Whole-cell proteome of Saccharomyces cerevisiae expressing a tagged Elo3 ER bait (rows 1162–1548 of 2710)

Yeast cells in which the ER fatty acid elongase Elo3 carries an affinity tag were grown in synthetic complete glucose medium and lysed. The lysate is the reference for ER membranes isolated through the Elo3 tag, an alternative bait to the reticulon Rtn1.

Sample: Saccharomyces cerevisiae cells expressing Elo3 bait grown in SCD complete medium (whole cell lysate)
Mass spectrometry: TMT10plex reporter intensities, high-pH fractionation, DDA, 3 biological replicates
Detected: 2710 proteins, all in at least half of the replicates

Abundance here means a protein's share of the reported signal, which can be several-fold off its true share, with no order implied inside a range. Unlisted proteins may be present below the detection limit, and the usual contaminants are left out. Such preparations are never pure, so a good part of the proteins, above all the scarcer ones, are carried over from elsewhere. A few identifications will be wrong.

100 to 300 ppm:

ADP1
AFG2
AFG3
AIM17
AIM2
AIM36
AIM46
ALB1
ALO1
ALR1
ANP1
APD1
APE4
APL5
APT1
ARI1
ARP9
ASG1
ASP1
ATG42
ATP7
BEM1
BEM3
BET2
BET3
BNA5
BOI2
BRE2
BUD13
BUL1
BUL2
CAB2
CAB3
CAJ1
CBC2
CBF2
CCC1
CCW14
CDC12
CDC55
CGI121
CHS1
CHZ1
CIR1
CLA4
CMK1
CMK2
CNM67
CNS1
COA6
COQ3
COQ6
COQ8
COQ9
COX6
CPR7
CRH1
CSE1
CWP1
CYM1
DBP7
DBP8
DIM1
DIS3
DJP1
DOP1
DOS2
DRS2
DUF1
DUG2
DUS1
DYN1
ECM1
ECM33
EFG1
EFR3
EHD3
ELP3
ELP4
ERG12
ERG26
ERG27
EXG1
FAB1
FAP7
FBP26
FCF2
FMP10
FMP16
FMP25
FMP41
FSH3
FYV8
GAL83
GAS3
GAS5
GCN2
GEA2
GET2
GET3
GET4
GID8
GIM3
GIM5
GIR2
GLC3
GLE1
GLE2
GLO2
GNA1
GPA2
GPD2
GPM2
GPN2
GPX2
GUT2
GYL1
HAL5
HCH1
HDA2
HDA3
HEL2
HEM3
HIS1
HIS2
HOS3
HSF1
HSP10
HSP31
HTB1
HYP2
IDH1
IES6
IML2
IMP3
IOC2
IPI1
IRA1
IRC24
IRC25
ITC1
JIP5
KEL2
KEX1
KIN4
KIP3
KTR1
LCB4
LCL2
LEC1
LEO1
LEU4
LOC1
MAF1
MAG2
MAK5
MAM3
MAS1
MCR1
MCX1
MDH3
MDR1
MED1
MET1
MET12
MET13
MGA2
MGR3
MHP1
MIC19
MIC27
MIC60
MIT1
MKT1
MMS2
MOT2
MPM1
MRP51
MRPL1
MRPL3
MRPL9
MRPS35
MRS6
MSB1
MSC6
MSC7
MSN4
MSN5
MXR1
MYO4
NAB3
NAT2
NBR9
NCB2
NCP1
NGG1
NGL2
NGR1
NHP6B
NIP7
NMD2
NOB1
NOT5
NPL4
NPR1
NUG1
NUP120
NUP53
NUP82
NUS1
NUT1
OM14
OPI1
OTU2
PAD1
PAH1
PAM1
PAN2
PAP2
PAR32
PBA1
PBP4
PBS2
PDR1
PDR12
PDS5
PEP3
PEP8
PET123
PET9
PEX14
PFF1
PFY1
PHO85
PIK1
PIP2
PMC1
PNP1
POL30
POL31
POP5
PPN1
PRM15
PRO1
PRP19
PTC7
PTP1
PUF4
RAD50
RAS1
RBL2
RDI1
RDS3
REH1
REP2
RFC4
RHO1
RIF1
RIP1
RKM1
RKR1
RLF2
RMT2
RNR2
ROT2
RPB4
RPL23A
RPL38
RPT4
RRF1
RRP36
RRP6
RSC30
RSC58
RSN1
RTT103
SAC7
SAD1
SAM37
SAP155
SDO1
SEA4
SEC15
SEC17
SEC8
SET5
SFA1
SFB3
SGN1
SHE3
SHE4
SKG3
SKI6
SLF1
SMC2
SMD1
SMI1
SMY1
SNF1
SNF4
SNF5
SNU71
SNX4
SOG2
SOK1
SPT7
SQT1
SRY1
SSB1
SSF2
SSQ1
SST2
STE5
STR3
STV1
SVF1
SWA2
SWH1
SWI6
TAE1
TAF1
TAF14
TAF4
TAZ1
TDA10
TFC3
TGL4
TIM13
TMA16
TMT1
TOA2
TOF1
TOS1
TPS3
TRM10
TRM8
TY1B-MR1
UBA4
UBP14
UBX4
UBX7
UFD1
UTH1
UTP13
UTP23
UTP5
UTR4
VAC7
VAN1
VHS2
VMS1
VPS16
VPS35
VPS5
VPS74
VTI1
VTS1
WHI3
YAP1
YAP1801
YBL028C
YCK3
YCR087C-A
YCR090C
YCR102C
YER134C
YGL159W
YGR266W
YHR097C
YHR112C
YIL108W
YIP3
YJR096W
YLH47
YLR413W
YMC1
YMR178W
YMR196W
YMR315W
YNL040W
YOR1
YOR283W
YPK3
YPK9
YPL225W
YPP1
YPT31